== Glycocyamine ==

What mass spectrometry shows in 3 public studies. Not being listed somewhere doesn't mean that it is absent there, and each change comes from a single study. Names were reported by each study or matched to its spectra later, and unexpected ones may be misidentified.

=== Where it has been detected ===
  urine (Homo sapiens) — 1 study
  heart (Mus musculus) — 1 study

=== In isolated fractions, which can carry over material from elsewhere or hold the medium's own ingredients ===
  reactor water, culture medium (microbial community) — 1 study